== CAPNS2, Calpain small subunit 2 in Homo sapiens ==

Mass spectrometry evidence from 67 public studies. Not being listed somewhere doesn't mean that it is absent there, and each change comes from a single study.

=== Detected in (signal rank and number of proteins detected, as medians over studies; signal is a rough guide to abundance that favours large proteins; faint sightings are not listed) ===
- stratum corneum; #240 of 3500 (1 study)
- skin organoid epidermis; #450 of 7100 (1 study)
- head and neck squamous cell carcinoma tumor; #670 of 9200 (1 study)
- sweat; #220 of 920 (2 studies, 210 to 230)
- appendix; #360 of 2000 (1 study)
- ovary; #440 of 2300 (1 study)
- neuroepithelial stem cells; #540 of 3200 (1 study)
- anus; #520 of 2600 (1 study)
- thyroid; #500 of 2200 (1 study)
- endometrium; #690 of 4000 (1 study)
- placenta; #600 of 2500 (1 study)
- epidermis of skin equivalent; #790 of 3700 (1 study)
- tear fluid; #700 of 2700 (6 studies, 230 to 850)
- medulla oblongata; #740 of 2900 (1 study)
- adrenal gland; #860 of 3600 (1 study)
- organotypic epidermis; #1200 of 6700 (1 study)
- gastric tumor stroma; #580 of 1500 (1 study)
- parietal cortex; #900 of 3700 (1 study)
- occipital cortex; #930 of 3800 (1 study)
- lymphoma cell lines; #1500 of 9100 (1 study)
- seminal vesicle; #670 of 1800 (1 study)
- aortic smooth muscle cells; #1200 of 5300 (1 study)
- skin; #930 of 2900 (11 studies, middle half 540 to 1500)
- epidermis; #870 of 2400 (2 studies, 290 to 1500)
- differentiated neurons; #1000 of 3200 (1 study)
- ocular surface; #740 of 1600 (1 study)
- gastric tumor tissue; #780 of 1500 (1 study)
- Caki-1 cells; #970 of 2200 (1 study)
- tonsil; #1000 of 2200 (1 study)
- gastric tumor tissue immune cells; #970 of 1600 (1 study)
- esophagus; #1300 of 2800 (4 studies, 1000 to 2700)
- gingiva; #930 of 1400 (1 study)
- uterine fluid; #1200 of 2400 (1 study)
- alveoli; #950 of 1400 (1 study)
- small airway; #1300 of 2600 (1 study)
- temporal lobe; #1600 of 3800 (1 study)
- esophageal epithelium; #1400 of 2500 (1 study)
- prostate; #1400 of 2500 (1 study)
- epithelium overlying fibroblastic foci; #1500 of 2500 (1 study)
- pancreatic stroma; #1300 of 2000 (1 study)
- colon goblet cells; #2400 of 6800 (1 study)
- MO3.13 cells; #1300 of 2000 (1 study)
- HaCaT cells; #2900 of 8400 (3 studies, 1400 to 4600)
- bronchial epithelial cells; #2400 of 5500 (1 study)
- melanoma; #2600 of 6100 (2 studies, 2400 to 2700)
- keratinocytes; #2100 of 4000 (1 study)
- limbal epithelial stem cells; #2200 of 4100 (1 study)
- medulloblastoma; #2900 of 7200 (1 study)
- honeycomb cyst airway; #2100 of 3500 (1 study)
- transplanted colon organoids; #3000 of 6700 (1 study)
- bronchial epithelial cells (Homo sapiens with Severe acute respiratory syndrome-related coronavirus); #2700 of 5400 (1 study)
- urinary bladder; #2600 of 4600 (1 study)
- bronchial epithelial cells (Homo sapiens with Severe acute respiratory syndrome coronavirus 2); #2800 of 5400 (1 study)
- pancreatic duct-like organoids; #2700 of 4200 (1 study)
- kidney tubules; #3000 of 5000 (1 study)
- oral squamous cell carcinoma; #3100 of 4600 (1 study)
- urothelial cells (Homo sapiens with BK polyomavirus); #4100 of 7500 (1 study)
- urothelial cells; #4200 of 7500 (1 study)
- choroid plexus organoids; #4200 of 6300 (1 study)
- lung tumor; #4400 of 6600 (3 studies, 2200 to 4500)

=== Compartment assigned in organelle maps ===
- cytosol; SGBS preadipocytes

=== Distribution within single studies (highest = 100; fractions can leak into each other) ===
- stromal vascular fraction 100, white adipose tissue 79

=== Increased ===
- extracellular vesicles isolated from human amniotic fluid; term vs second trimester gestation: 2x (n=6)
- human induced pluripotent stem cells differentiated into keratinocytes in culture; day 17 of differentiation vs day 0: quantified only in Day 17 (n=5)
- human induced pluripotent stem cells differentiated into keratinocytes in culture; passage 0 vs day 17 of differentiation: 4.2x (n=5)
- early-stage non-small cell lung cancer tumours; squamous cell carcinoma vs adenocarcinoma: 3x (n=32)
- skin tape strips from adults with moderate-to-severe atopic dermatitis, abrocitinib arm; abrocitinib 4 weeks vs before treatment, lesional skin: 2x (n=11)

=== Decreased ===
- primary normal human bronchial epithelial cells (NHBE) grown in culture; SARS-CoV-2 infection vs mock, both vehicle-treated: 1.5x (n=6)
- human Calu-3 lung adenocarcinoma cells; ancestral SARS-CoV-2 (7 days) vs not infected: 1.4x (n=3)
- esophageal biopsies from humans; Barrett's esophagus vs normal esophagus: 2.5x (n=5)

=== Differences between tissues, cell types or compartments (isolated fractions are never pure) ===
- Homo sapiens A549 cells; late vs early endosomes, infected without amphotericin B: 1.6x higher (n=3)
- laser-capture microdissected formalin-fixed lung tissue from humans; fibroblastic foci vs IPF alveoli: 2.3x lower (n=12)
- Homo sapiens; PC3 vs 22RV1 cells, both vehicle controls in full medium: quantified only in 22RV1 control (n=2)